# Carboxypeptidase (OJ1643_A10.33-1) in Oryza sativa [B9F192]

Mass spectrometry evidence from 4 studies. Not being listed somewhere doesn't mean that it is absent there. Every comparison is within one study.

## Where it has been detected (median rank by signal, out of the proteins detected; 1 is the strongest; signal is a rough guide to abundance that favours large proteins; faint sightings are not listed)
  leaf; rank 1500 of 7800 (3 studies, 830 to 4700)
  seedling; rank 1300 of 4200 (1 study)
  seed; rank 4000 of 6000 (1 study)

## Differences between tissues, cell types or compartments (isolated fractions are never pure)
  seed vs leaf [Oryza sativa]: 4.7-fold lower (n=3)